## ACTR2 – Actin-related protein 2, Macaca mulatta

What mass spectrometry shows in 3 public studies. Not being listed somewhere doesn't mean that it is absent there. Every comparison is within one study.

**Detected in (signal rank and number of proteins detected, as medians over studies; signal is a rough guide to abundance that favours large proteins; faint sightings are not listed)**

- spleen: no. 380 of 6400 (1 study)
- carotid artery: no. 480 of 4500 (1 study)
- stomach: no. 650 of 6600 (1 study)
- hippocampus: no. 620 of 5800 (1 study)
- frontal pole: no. 630 of 6000 (1 study)
- cecum: no. 670 of 6500 (1 study)
- supramarginal gyrus: no. 660 of 6200 (1 study)
- duodenum: no. 670 of 5900 (1 study)
- aortic arch: no. 610 of 4800 (1 study)
- adrenal gland: no. 760 of 7100 (1 study)
- lung: no. 730 of 6200 (1 study)
- hypothalamus: no. 730 of 6100 (1 study)
- superior temporal gyrus: no. 850 of 6000 (1 study)
- thymus: no. 920 of 6800 (1 study)
- pituitary gland: no. 980 of 7200 (1 study)
- uterus: no. 870 of 4800 (1 study)
- femoral vein: no. 730 of 3300 (1 study)
- ileocecum: no. 930 of 5300 (1 study)
- entorhinal cortex: no. 470 of 1300 (1 study)
- primary visual cortex: no. 490 of 1200 (1 study)
- facial skin: no. 890 of 3400 (1 study)
- femoral artery: no. 920 of 3500 (1 study)
- thyroid gland: no. 1200 of 5000 (1 study)
- ovary: no. 1200 of 4400 (1 study)
- seminal plasma: no. 770 of 1600 (1 study)
- dorsolateral prefrontal cortex: no. 640 of 1100 (1 study)
- pancreas: no. 1500 of 5300 (1 study)
- skin of back: no. 1600 of 5300 (1 study)
- liver: no. 1600 of 4900 (1 study)
- fallopian tube: no. 2000 of 6400 (1 study)
- kidney: no. 2100 of 5900 (1 study)
- heart: no. 2100 of 3300 (1 study)